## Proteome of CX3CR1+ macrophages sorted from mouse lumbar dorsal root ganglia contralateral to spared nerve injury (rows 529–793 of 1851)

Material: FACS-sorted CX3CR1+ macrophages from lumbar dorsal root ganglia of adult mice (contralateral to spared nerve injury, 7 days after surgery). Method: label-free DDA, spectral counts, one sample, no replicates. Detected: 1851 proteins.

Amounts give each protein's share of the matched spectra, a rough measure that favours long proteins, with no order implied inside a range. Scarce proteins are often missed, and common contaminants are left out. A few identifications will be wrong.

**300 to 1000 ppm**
* Abi1 – Abl interactor 1
* Acaa1a – 3-ketoacyl-CoA thiolase A, peroxisomal
* Acads – Short-chain specific acyl-CoA dehydrogenase, mitochondrial
* Acly – ATP-citrate synthase
* Aco1 – Cytoplasmic aconitate hydratase
* Acot2 – Acyl-coenzyme A thioesterase 2, mitochondrial
* Acot9 – Acyl-coenzyme A thioesterase 9, mitochondrial
* Acp2 – Lysosomal acid phosphatase
* Adgre1 – Adhesion G protein-coupled receptor E1
* Aip – AH receptor-interacting protein
* Akr1a1 – Aldo-keto reductase family 1 member A1
* Aldh16a1 – Aldehyde dehydrogenase family 16 member A1
* Aldh3b1 – Aldehyde dehydrogenase family 3 member B1
* Aldh6a1 – Methylmalonate-semialdehyde/malonate-semialdehyde dehydrogenase [acylating], mitochondrial
* Ankfy1 – Rabankyrin-5
* Anp32b – Acidic leucine-rich nuclear phosphoprotein 32 family member B
* Anxa11 – Annexin A11
* Ap1m1 – AP-1 complex subunit mu-1
* Ap2a1 – AP-2 complex subunit alpha-1
* Ap3b1 – AP-3 complex subunit beta-1
* Apmap – Adipocyte plasma membrane-associated protein
* Apobr – Apolipoprotein B receptor
* Arcn1 – Coatomer subunit delta
* Arhgap1 – Rho GTPase-activating protein 1
* Arhgap25 – Rho GTPase-activating protein 25
* Arhgef2 – Rho guanine nucleotide exchange factor 2
* Arsb – Arylsulfatase B
* Asph – Aspartyl/asparaginyl beta-hydroxylase
* Bub3 – Mitotic checkpoint protein BUB3
* Camk1d – Calcium/calmodulin-dependent protein kinase type 1D
* Capn1 – Calpain-1 catalytic subunit
* Capza1 – F-actin-capping protein subunit alpha-1
* Cc2d1b – Coiled-coil and C2 domain-containing protein 1B
* Ccdc88b – Coiled-coil domain-containing protein 88B
* Cct4 – T-complex protein 1 subunit delta
* Cd48 – CD48 antigen
* Cd74 – H-2 class II histocompatibility antigen gamma chain
* Cdc42 – Cell division control protein 42 homolog
* Cdc5l – Cell division cycle 5-like protein
* Chmp4b – Charged multivesicular body protein 4b
* Clic1 – Chloride intracellular channel protein 1
* Cma1 – Chymase
* Cmpk1 – UMP-CMP kinase
* Copb2 – Coatomer subunit beta'
* Cope – Coatomer subunit epsilon
* Copg1 – Coatomer subunit gamma-1
* Coro1b – Coronin-1B
* Cox5a – Cytochrome c oxidase subunit 5A, mitochondrial
* Cp – Ceruloplasmin
* Cstb – Cystatin-B
* Ctbs – Di-N-acetylchitobiase
* Ctps2 – CTP synthase 2
* Ctsh – Pro-cathepsin H
* Ctss – Cathepsin S
* Cybb – NADPH oxidase 2
* Ddb1 – DNA damage-binding protein 1
* Ddi2 – Protein DDI1 homolog 2
* Ddost – Dolichyl-diphosphooligosaccharide--protein glycosyltransferase 48 kDa subunit
* Ddx1 – ATP-dependent RNA helicase DDX1
* Ddx23 – Probable ATP-dependent RNA helicase DDX23
* Decr1 – 2,4-dienoyl-CoA reductase [(3E)-enoyl-CoA-producing], mitochondrial
* Dek – Protein DEK
* Dlst – Dihydrolipoyllysine-residue succinyltransferase component of 2-oxoglutarate dehydrogenase complex, mitochondrial
* Dnajc3 – DnaJ homolog subfamily C member 3
* Dpp7 – Dipeptidyl peptidase 2
* Echs1 – Enoyl-CoA hydratase, mitochondrial
* Eci1 – Enoyl-CoA delta isomerase 1, mitochondrial
* Eef1d – Elongation factor 1-delta
* Eif3d – Eukaryotic translation initiation factor 3 subunit D
* Eif3i – Eukaryotic translation initiation factor 3 subunit I
* Eif4g1 – Eukaryotic translation initiation factor 4 gamma 1
* Eif5a – Eukaryotic translation initiation factor 5A-1
* Eloc – Elongin-C
* Epdr1 – Mammalian ependymin-related protein 1
* Eps15l1 – Epidermal growth factor receptor substrate 15-like 1
* Erap1 – Endoplasmic reticulum aminopeptidase 1
* Erlin2 – Erlin-2
* Ewsr1 – RNA-binding protein EWS
* Farsb – Phenylalanine--tRNA ligase beta subunit
* Fcgr2 – Low affinity immunoglobulin gamma Fc region receptor II
* Flot2 – Flotillin-2
* Fubp1 – Far upstream element-binding protein 1
* Fus – RNA-binding protein FUS
* Fyb1 – FYN-binding protein 1
* G3bp1 – Ras GTPase-activating protein-binding protein 1
* Gars1 – Glycine--tRNA ligase
* Gba1 – Lysosomal acid glucosylceramidase
* Gbp3 – Guanylate-binding protein 3
* Git2 – ARF GTPase-activating protein GIT2
* Glb1 – Beta-galactosidase
* Gls – Glutaminase kidney isoform, mitochondrial
* Gmps – GMP synthase [glutamine-hydrolyzing]
* Gna13 – Guanine nucleotide-binding protein subunit alpha-13
* Gnaq – Guanine nucleotide-binding protein G(q) subunit alpha
* Gnb1 – Guanine nucleotide-binding protein G(I)/G(S)/G(T) subunit beta-1
* Gspt1 – Eukaryotic peptide chain release factor GTP-binding subunit ERF3A
* Gsr – Glutathione reductase, mitochondrial
* H1-0 – Histone H1.0
* Hck – Tyrosine-protein kinase HCK
* Hip1 – Huntingtin-interacting protein 1
* Hk3 – Hexokinase-3
* Hnrnpc – Heterogeneous nuclear ribonucleoproteins C1/C2
* Hnrnpul1 – Heterogeneous nuclear ribonucleoprotein U-like protein 1
* Hspe1 – 10 kDa heat shock protein, mitochondrial
* Idh3b – Isocitrate dehydrogenase
* Ilf2 – Interleukin enhancer-binding factor 2
* Ilf3 – Interleukin enhancer-binding factor 3
* Isoc1 – Isochorismatase domain-containing protein 1
* Kars1 – Lysine--tRNA ligase
* Lamtor1 – Ragulator complex protein LAMTOR1
* Lap3 – Cytosol aminopeptidase
* Lgmn – Legumain
* Lrpap1 – Alpha-2-macroglobulin receptor-associated protein
* Lzic – Protein LZIC
* Macf1 – Microtubule-actin cross-linking factor 1, isoforms 1/2/3/4
* Magohb – Protein mago nashi homolog 2
* Mapkapk2 – MAP kinase-activated protein kinase 2
* Mat2a – S-adenosylmethionine synthase isoform type-2
* Mcm3 – DNA replication licensing factor MCM3
* Mdh1 – Malate dehydrogenase, cytoplasmic
* Mlec – Malectin
* Mpo – Myeloperoxidase
* Mpp1 – 55 kDa erythrocyte membrane protein
* Mtco2 – Cytochrome c oxidase subunit 2
* Mtdh – Protein LYRIC
* Myl12b – Myosin regulatory light chain 12B
* Naaa – N-acylethanolamine-hydrolyzing acid amidase
* Naga – Alpha-N-acetylgalactosaminidase
* Naglu – Alpha-N-acetylglucosaminidase
* Nans – N-acetylneuraminate-9-phosphate synthase
* Nap1l4 – Nucleosome assembly protein 1-like 4
* Ncf4 – Neutrophil cytosol factor 4
* Ndufa12 – NADH dehydrogenase [ubiquinone] 1 alpha subcomplex subunit 12
* Ndufa9 – NADH dehydrogenase [ubiquinone] 1 alpha subcomplex subunit 9, mitochondrial
* Ndufc2 – NADH dehydrogenase [ubiquinone] 1 subunit C2
* Nfatc2 – Nuclear factor of activated T-cells, cytoplasmic 2
* Nsfl1c – NSFL1 cofactor p47
* Nucb2 – Nucleobindin-2
* Nudt16l1 – Tudor-interacting repair regulator protein
* Nudt21 – Cleavage and polyadenylation specificity factor subunit 5
* Nup93 – Nuclear pore complex protein Nup93
* Nup98 – Nuclear pore complex protein Nup98-Nup96
* Oat – Ornithine aminotransferase, mitochondrial
* Ostf1 – Osteoclast-stimulating factor 1
* Park7 – Parkinson disease protein 7 homolog
* Pcbp1 – Poly(rC)-binding protein 1
* Pcca – Propionyl-CoA carboxylase alpha chain, mitochondrial
* Pck2 – Phosphoenolpyruvate carboxykinase [GTP], mitochondrial
* Pdha1 – Pyruvate dehydrogenase E1 component subunit alpha, somatic form, mitochondrial
* Pds5b – Sister chromatid cohesion protein PDS5 homolog B
* Pea15 – Astrocytic phosphoprotein PEA-15
* Pfas – Phosphoribosylformylglycinamidine synthase
* Pgm1 – Phosphoglucomutase-1
* Pgrmc1 – Membrane-associated progesterone receptor component 1
* Phb1 – Prohibitin 1
* Pigs – GPI-anchor transamidase component PIGS
* Pik3ap1 – Phosphoinositide 3-kinase adapter protein 1
* Pitpna – Phosphatidylinositol transfer protein alpha isoform
* Plbd2 – Putative phospholipase B-like 2
* Plek – Pleckstrin
* Pmm2 – Phosphomannomutase 2
* Pmp2 – Myelin P2 protein
* Pnkp – Bifunctional polynucleotide phosphatase/kinase
* Ppp1r21 – Protein phosphatase 1 regulatory subunit 21
* Ppp1r7 – Protein phosphatase 1 regulatory subunit 7
* Prdx2 – Peroxiredoxin-2
* Prdx4 – Peroxiredoxin-4
* Prex1 – Phosphatidylinositol 3,4,5-trisphosphate-dependent Rac exchanger 1 protein
* Prkar1a – cAMP-dependent protein kinase type I-alpha regulatory subunit
* Prkcsh – Glucosidase 2 subunit beta
* Prpf19 – Pre-mRNA-processing factor 19
* Prpf3 – U4/U6 small nuclear ribonucleoprotein Prp3
* Prph – Peripherin
* Psma6 – Proteasome subunit alpha type-6
* Psmb1 – Proteasome subunit beta type-1
* Psmb8 – Proteasome subunit beta type-8
* Psmd2 – 26S proteasome non-ATPase regulatory subunit 2
* Psmd6 – 26S proteasome non-ATPase regulatory subunit 6
* Puf60 – Poly(U)-binding-splicing factor PUF60
* Qki – KH domain-containing RNA-binding protein QKI
* Rab10 – Ras-related protein Rab-10
* Rab4b – Ras-related protein Rab-4B
* Rac1 – Ras-related C3 botulinum toxin substrate 1
* Rack1 – Small ribosomal subunit protein RACK1
* Raly – RNA-binding protein Raly
* Rap2c – Ras-related protein Rap-2c
* Rasa4 – Ras GTPase-activating protein 4
* Raver1 – Ribonucleoprotein PTB-binding 1
* Rbbp7 – Histone-binding protein RBBP7
* Rbm39 – RNA-binding protein 39
* Rbpj – Recombining binding protein suppressor of hairless
* Rdx – Radixin
* Rhoa – Transforming protein RhoA
* Rigi – Antiviral innate immune response receptor RIG-I
* Rnpep – Aminopeptidase B
* Rpl19 – Large ribosomal subunit protein eL19
* Rpl23a – Large ribosomal subunit protein uL23
* Rpl5 – Large ribosomal subunit protein uL18
* Rpl7a – Large ribosomal subunit protein eL8
* Rps14 – Small ribosomal subunit protein uS11
* Rps15a – Small ribosomal subunit protein uS8
* Rps20 – Small ribosomal subunit protein uS10
* Rps21 – Small ribosomal subunit protein eS21
* Rps6 – Small ribosomal subunit protein eS6
* Rps7 – Small ribosomal subunit protein eS7
* Rps8 – Small ribosomal subunit protein eS8
* Rragc – Ras-related GTP-binding protein C
* Rtcb – RNA-splicing ligase RtcB homolog
* Rtn4 – Reticulon-4
* Sacm1l – Phosphatidylinositol-3-phosphatase SAC1
* Safb2 – Scaffold attachment factor B2
* Sart3 – Spliceosome associated factor 3, U4/U6 recycling protein
* Scpep1 – Retinoid-inducible serine carboxypeptidase
* Selenbp1 – Methanethiol oxidase
* Serpinh1 – Serpin H1
* Sf1 – Splicing factor 1
* Sh3bgrl3 – SH3 domain-binding glutamic acid-rich-like protein 3
* Sh3pxd2b – SH3 and PX domain-containing protein 2B
* Shmt2 – Serine hydroxymethyltransferase, mitochondrial
* Slc25a3 – Solute carrier family 25 member 3
* Slc3a2 – Amino acid transporter heavy chain SLC3A2
* Smpdl3b – Acid sphingomyelinase-like phosphodiesterase 3b
* Snrnp40 – U5 small nuclear ribonucleoprotein 40 kDa protein
* Snw1 – SNW domain-containing protein 1
* Spcs2 – Signal peptidase complex subunit 2
* Spr – Sepiapterin reductase
* Srgap2 – SLIT-ROBO Rho GTPase-activating protein 2
* Srrm2 – Serine/arginine repetitive matrix protein 2
* Srsf2 – Serine/arginine-rich splicing factor 2
* Srsf6 – Serine/arginine-rich splicing factor 6
* Srsf9 – Serine/arginine-rich splicing factor 9
* Ssrp1 – FACT complex subunit SSRP1
* Stab1 – Stabilin-1
* Stom – Stomatin
* Stxbp3 – Syntaxin-binding protein 3
* Sun2 – SUN domain-containing protein 2
* Supt5h – Transcription elongation factor SPT5
* Taok3 – Serine/threonine-protein kinase TAO3
* Tcea1 – Transcription elongation factor A protein 1
* Tf – Serotransferrin
* Tial1 – Nucleolysin TIAR
* Tlr9 – Toll-like receptor 9
* Top1 – DNA topoisomerase 1
* Top2b – DNA topoisomerase 2-beta
* Tpm4 – Tropomyosin alpha-4 chain
* Trap1 – Heat shock protein 75 kDa, mitochondrial
* Trnt1 – CCA tRNA nucleotidyltransferase 1, mitochondrial
* Tsn – Translin
* Tubb2a – Tubulin beta-2A chain
* U2surp – U2 snRNP-associated SURP motif-containing protein
* Ube2n – Ubiquitin-conjugating enzyme E2 N
* Uqcrb – Cytochrome b-c1 complex subunit 7
* Uqcrfs1 – Cytochrome b-c1 complex subunit Rieske, mitochondrial
* Usp39 – Ubiquitin carboxyl-terminal hydrolase 39
* Vamp3 – Vesicle-associated membrane protein 3
* Vamp8 – Vesicle-associated membrane protein 8
* Vasp – Vasodilator-stimulated phosphoprotein
* Vps13c – Intermembrane lipid transfer protein VPS13C
* Vps35 – Vacuolar protein sorting-associated protein 35
* Vps45 – Vacuolar protein sorting-associated protein 45
* Vps4b – Vacuolar protein sorting-associated protein 4B
* Washc5 – WASH complex subunit 5
* Wdr91 – WD repeat-containing protein 91
* Ywhag – 14-3-3 protein gamma
* Ywhaz – 14-3-3 protein zeta/delta